## gck-4, Germinal Center Kinase family in Caenorhabditis elegans

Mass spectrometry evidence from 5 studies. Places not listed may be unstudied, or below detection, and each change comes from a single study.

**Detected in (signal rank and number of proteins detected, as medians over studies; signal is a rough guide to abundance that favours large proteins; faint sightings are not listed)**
- whole animal [#2800 of 4300 (1 study)]
- young adult [#3000 of 5200 (2 studies, 2900 to 3200)]

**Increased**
- whole Caenorhabditis elegans worms; ufd-3 mutant vs wild type: 2.6× (n=3)
- insoluble fraction of lysate from non-synchronized hsp-17 deletion Caenorhabditis elegans heated at 37 °C; added Hsp16.2 vs no added chaperone: quantified only in plus Hsp16.2 (n=4)

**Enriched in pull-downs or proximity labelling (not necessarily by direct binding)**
- antiserum co-immunoprecipitations from lysate of mixed-stage Caenorhabditis elegans worms; Hsp16.2 pull-down vs pre-immune serum control, at 20 °C: quantified only in Hsp16.2 20 °C (n=3)